S-adenosylmethionine synthase (metK), Escherichia coli

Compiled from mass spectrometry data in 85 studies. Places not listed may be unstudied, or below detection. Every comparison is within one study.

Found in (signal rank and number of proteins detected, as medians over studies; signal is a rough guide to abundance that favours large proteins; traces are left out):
* cultured cells (Escherichia coli with Escherichia virus T7) | rank 200 of 2700 (1 study)
* cultured cells (Escherichia coli with Eggerthella lenta) | rank 140 of 1300 (1 study)
* cultured cells | rank 240 of 1600 (70 studies, middle half 140 to 320)
* cultured cells (Escherichia coli with Piromyces finnis) | rank 260 of 1600 (1 study)
* cultured cells (Escherichia coli with Escherichia phage hildybeyeler) | rank 320 of 2400 (1 study)
* adhered cells | rank 230 of 1000 (1 study)
* biofilm | rank 390 of 2100 (2 studies, 300 to 490)
* SNU-C5 cells (Homo sapiens with Escherichia coli) | rank 3900 of 9100 (1 study)

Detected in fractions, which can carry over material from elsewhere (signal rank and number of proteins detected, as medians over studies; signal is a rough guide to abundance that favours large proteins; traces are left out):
* cultured cells, soluble fraction | rank 73 of 2100 (1 study)
* cultured cells, protein aggregates | rank 92 of 2400 (1 study)
* culture medium (Escherichia phage lambda with Escherichia coli) | rank 94 of 1500 (1 study)
* cultured cells, membrane vesicles, gradient fraction 8 | rank 130 of 2000 (1 study)
* cultured cells, membrane vesicles | rank 120 of 1500 (1 study)
* cultured cells, insoluble fraction | rank 140 of 1900 (3 studies, 58 to 310)
* cultured cells, membrane vesicles, gradient fraction 10 | rank 120 of 1100 (1 study)
* cultured cells, soluble high molecular weight fraction | rank 160 of 1800 (1 study)
* cultured cells, membrane vesicles, gradient fraction 2 | rank 120 of 760 (1 study)
* cultured cells, extracellular vesicles | rank 120 of 750 (1 study)
* cultured cells, membrane vesicles, gradient fraction 11 | rank 190 of 1900 (1 study)
* cultured cells, membrane vesicles, gradient fraction 7 | rank 240 of 2000 (1 study)
* cultured cells, 20S particles | rank 190 of 1100 (1 study)
* cultured cells, membranes | rank 260 of 2000 (1 study)
* cultured cells, OOPS interphase | rank 140 of 470 (1 study)
* cultured cells, cell surface | rank 170 of 700 (1 study)
* cultured cells, membrane vesicles, gradient fraction 3 | rank 300 of 1600 (1 study)
* cultured cells, membrane vesicles, gradient fraction 6 | rank 340 of 2000 (1 study)
* cultured cells, 30S ribosomal particles | rank 260 of 1000 (1 study)
* cultured cells, membrane vesicles, gradient fraction 5 | rank 440 of 2000 (1 study)
* cultured cells, membrane vesicles, gradient fraction 4 | rank 440 of 2000 (1 study)

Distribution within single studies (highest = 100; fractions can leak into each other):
* fractions of cultured cells: membrane vesicles, gradient fraction 8 100, membrane vesicles 96, membrane vesicles, gradient fraction 2 80, membrane vesicles, gradient fraction 10 75, down to membrane vesicles, gradient fraction 5 38
* fractions of cultured cells: Tris-soluble fraction 100, Tris/SDS-soluble fraction 21, Tris/Triton X-100-soluble fraction 14

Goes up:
* dnaKJ deletion vs wild type — Escherichia coli MG1655 cells grown in LB — 1.6× (n=2)
* editing-deficient IleRS vs wild-type IleRS, both with clpB deletion and norvaline added — Escherichia coli K-12 cells — 1.5× (n=4)
* valine added vs no addition, editing-deficient IleRS with clpB deletion — Escherichia coli K-12 cells — 1.5× (n=4)
* norvaline added vs no addition, editing-deficient IleRS with clpB deletion — Escherichia coli K-12 cells — 2.8× (n=4)
* norvaline added vs no addition, editing-deficient IleRS — Escherichia coli K-12 cells — 2.2× (n=4)
* periplasmic hGH production (DsbA signal peptide) vs empty vector — Escherichia coli W3110 Δrha cells carrying a rhamnose-inducible expression vector, grown in LB — 1.9× (n=3)
* periplasmic hGH production (Hbp signal peptide) vs empty vector — Escherichia coli W3110 Δrha cells carrying a rhamnose-inducible expression vector, grown in LB — 2.4× (n=3)
* periplasmic hGH production (OmpA signal peptide) vs empty vector — Escherichia coli W3110 Δrha cells carrying a rhamnose-inducible expression vector, grown in LB — 2× (n=3)
* 45 min outgrowth vs stationary phase (0 min) — Escherichia coli K-12 cells growing in LB — 2.6× (n=2)
* 90 min outgrowth vs stationary phase (0 min) — Escherichia coli K-12 cells growing in LB — 2.4× (n=2)
* early stationary phase vs exponential phase — Escherichia coli K-12 DH5α cells grown in M9LB medium — 3× (n=3)
* early stationary phase vs exponential phase — OOPS interphase (protein-RNA adducts) from UV-cross-linked Escherichia coli K-12 DH5α cells grown in M9LB medium — 1.6× (n=3)
* hfq deletion vs wild type — Escherichia coli K-12 MG1655 cells grown in Gutnick minimal medium and nitrogen-starved for 24 h — 2.8× (n=3)
* evolved K4Me2 vs K4e parental strain, during mevalonate production — engineered formatotrophic Escherichia coli K4 strains carrying the mevalonate pathway plasmid — 2.1× (n=4)
* Resc4 expression vs natural metC expression — soluble fraction of E. coli delta metC cells grown in minimal medium to stationary phase — 2.7× (n=3)
* EPEC-0 infection (2 h) vs uninfected — human SNU-C5 colorectal cancer cells — 4.8× (n=2)
* EPEC-1 infection (2 h) vs uninfected — human SNU-C5 colorectal cancer cells — 23× (n=2)
* EPEC-2 infection (2 h) vs uninfected — human SNU-C5 colorectal cancer cells — 19× (n=2)
* EPEC-1 TirAA infection (2 h) vs uninfected — human SNU-C5 colorectal cancer cells — 27× (n=2)

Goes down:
* human serum vs RPMI medium, 2 h — Escherichia coli clinical strain MS14387 cells — 1.7× (n=6)
* sdsR deletion vs wild type — Escherichia coli K-12 MG1655 cells grown in Gutnick minimal medium and nitrogen-starved for 24 h — 1.5× (n=3)
* 0.95 mM glyphosate from start (chronic) vs vehicle control — Escherichia coli K-12 MG1655 cultures in minimal medium — 2× (n=3)
* 0.95 mM glyphosate added at 4 h (acute) vs vehicle control — Escherichia coli K-12 MG1655 cultures in minimal medium — 1.6× (n=3)
* K4M* strain vs K4e parental strain — engineered formatotrophic Escherichia coli K4 strains — 2.9× (n=3)
* evolved K4Me1 vs K4e parental strain — engineered formatotrophic Escherichia coli K4 strains — 2.6× (n=3)
* evolved K4Me2 vs K4e parental strain — engineered formatotrophic Escherichia coli K4 strains — 2.3× (n=3)
* glucose plus casamino acids vs glucose only, wild type — Escherichia coli BW25113 cells grown in M9 minimal medium — 2.1× (n=3)
* glucose plus casamino acids vs glucose only, argR deletion — Escherichia coli BW25113 cells grown in M9 minimal medium — 2.9× (n=3)

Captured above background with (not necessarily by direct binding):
* Resc4 pull-down vs column without bait — soluble lysate of Escherichia coli on Ni-NTA columns — 4.8× (n=2)

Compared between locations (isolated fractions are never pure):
* Tris/Triton X-100-soluble fraction vs Tris-soluble fraction — Escherichia coli K-12 MG1655 cells grown in LB to early stationary phase — 4.5× lower (n=3)
* Tris/SDS-soluble fraction vs Tris-soluble fraction — Escherichia coli K-12 MG1655 cells grown in LB to early stationary phase — 4.6× lower (n=3)
* outer membrane vesicles vs parent whole bacteria — Escherichia coli cultured cells — 1.6× higher (n=3)